== Proteins of the whole ileum in mouse offspring of mothers fed a control diet (1 to 194 of 4666) ==

Whole ileum, the last segment of the small intestine, was dissected from young mice born to mothers fed a standard control diet and lysed for label-free proteomics. These animals are the reference group in a study of how a maternal high-fat diet alters the intestinal stem cell niche of the progeny. Because the whole organ was taken, the lysate contains the absorptive lining, the smooth muscle wall and the blood in the tissue.

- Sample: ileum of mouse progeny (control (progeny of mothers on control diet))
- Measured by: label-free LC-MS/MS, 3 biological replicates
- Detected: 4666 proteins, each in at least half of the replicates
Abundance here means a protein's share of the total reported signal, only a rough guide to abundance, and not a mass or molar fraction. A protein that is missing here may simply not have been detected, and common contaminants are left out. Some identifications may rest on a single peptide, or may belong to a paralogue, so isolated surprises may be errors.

Actb: 5%; Eef1a1: 1.6%; Atp5f1b: 1.1%; Fabp6: 1%; Gapdh: 0.86%; Eef2: 0.83%; Aldh1b1: 0.82%; Acta2: 0.81%; Hspa8: 0.78%; Mdh2: 0.75%; Slc25a5: 0.7%; Hsp90ab1: 0.7%; Atp5f1a: 0.69%; Ldha: 0.68%; Atp1a1: 0.68%; Tkt: 0.67%; Flna: 0.6%; Tuba1a: 0.59%; Anxa2: 0.57%; Vil1: 0.57%; Tubb4b: 0.57%; Eno1: 0.52%; Anpep: 0.52%; Ywhae: 0.52%.
Pdia3: 0.5%; Hist1h2af: 0.5%; Prdx1: 0.5%; Cps1: 0.49%; Actn4: 0.48%; Oat: 0.45%; Hspa5: 0.45%; Hsp90b1: 0.45%; Krt8: 0.45%; P4hb: 0.44%; Pkm: 0.44%; Myh11: 0.42%; Cndp2: 0.42%; Ckb: 0.42%; Krt19: 0.42%; Lgals4: 0.41%; Aldob: 0.41%; Mttp: 0.4%; Cltc: 0.4%; H2bc7: 0.38%; Hspd1: 0.37%; Maoa: 0.37%; Pls1: 0.36%; H1-2: 0.35%.
Tf: 0.32%; Ezr: 0.3%; Agr2: 0.3%; Vcp: 0.29%; Mdh1: 0.29%; Ywhaz: 0.27%; Tpi1: 0.27%; Aldh1a1: 0.27%; Aco2: 0.26%; Ppia: 0.26%; Myo1a: 0.26%; Pgk1: 0.26%; Aldoa: 0.26%; Hadha: 0.25%; Ckmt1: 0.25%; Vcl: 0.25%; Pfn1: 0.25%; Dstn: 0.25%; Cdh17: 0.24%; Calr: 0.24%; Cs: 0.24%; Cfl1: 0.24%; Gpi: 0.23%; Serpinb1a: 0.23%.
Lcp1: 0.23%; Hba: 0.23%; Ces2e: 0.23%; Anxa6: 0.22%; Lgals2: 0.22%; Anxa4: 0.22%; Dync1h1: 0.21%; Tagln: 0.21%; Taldo1: 0.21%; Eif4a1: 0.21%; Atp1b1: 0.21%; Tln1: 0.21%; Aldh2: 0.21%; Mvp: 0.21%; Hbb-b2: 0.21%; Ogdh: 0.2%; Sdha: 0.2%; Hadh: 0.19%; Gdi2: 0.19%; Mylk: 0.19%; Rps4x: 0.19%; Idh1: 0.19%; Uqcrc2: 0.19%; Cap1: 0.18%.
Hnrnpu: 0.18%; Slc25a3: 0.18%; Vdac1: 0.18%; Anxa5: 0.18%; Tpm1: 0.18%; Ahcy: 0.18%; Uba1: 0.17%; Naaladl1: 0.17%; Wdr1: 0.17%; Des: 0.17%; Hspa9: 0.17%; Ugdh: 0.17%; Rack1: 0.16%; Flnb: 0.16%; Mtco2: 0.16%; Iqgap1: 0.16%; Enpep: 0.16%; Atp2a2: 0.15%; Pgd: 0.15%; Myh9: 0.15%; Uqcrc1: 0.15%; Ctnna1: 0.15%; Tuba1c: 0.15%; Rpn2: 0.15%.
Gstm1: 0.15%; Gsto1: 0.15%; Rpl7: 0.15%; Me2: 0.15%; Tkfc: 0.15%; Fbp2: 0.14%; Hbb-b1: 0.14%; Hsp90aa1: 0.14%; Acsl5: 0.14%; Pgam1: 0.14%; Gfpt1: 0.14%; Gmds: 0.14%; Fh: 0.14%; Rpl6: 0.14%; Vdac2: 0.13%; Nme1: 0.13%; Xpnpep1: 0.13%; Glud1: 0.13%; Rpn1: 0.13%; Ncl: 0.13%; Lta4h: 0.13%; Acaa2: 0.13%; Cnn1: 0.13%; Rps3: 0.13%.
Rps2: 0.13%; Aldh9a1: 0.13%; Fasn: 0.13%; Hnrnpa2b1: 0.13%; Scin: 0.13%; Cct8: 0.13%; Got2: 0.13%; Aco1: 0.13%; Rplp0: 0.12%; Sptan1: 0.12%; H4c1: 0.12%; Cct2: 0.12%; Rps3a: 0.12%; Epcam: 0.12%; Dpysl2: 0.12%; Idh2: 0.12%; Lmna: 0.12%; Actr3: 0.12%; Rps7: 0.12%; Ppib: 0.12%; Cct6a: 0.12%; Arhgdia: 0.12%; Coro1a: 0.12%; Rpsa: 0.12%.
Kpnb1: 0.12%; Copa: 0.12%; Ap1b1: 0.12%; Ganab: 0.12%; Mtarc2: 0.12%; Rpl3: 0.12%; Rpl4: 0.12%; Akr1a1: 0.12%; Ndufs1: 0.12%; Gpd1: 0.12%; Cct4: 0.11%; Hnrnpa3: 0.11%; Sptbn1: 0.11%; Pdia4: 0.11%; Hnrnpk: 0.11%; Hmgb1: 0.11%; Lap3: 0.11%; Rps9: 0.11%; Ppp2r1a: 0.11%; H3-5: 0.11%; Pdia6: 0.11%; Adh1: 0.11%; Otc: 0.11%; Hadhb: 0.11%.
Suox: 0.11%; Acat1: 0.11%.

Gastrotropin (Fabp6), the bile-acid-binding protein typical of ileal enterocytes, ranks near the top. It appears alongside brush-border proteins such as villin-1, aminopeptidase N and plastin-1, and the lipoprotein-assembly protein Mttp. Smooth muscle actin and myosin-11 come from the muscular wall. Serotransferrin largely reflects blood and interstitial fluid in the tissue.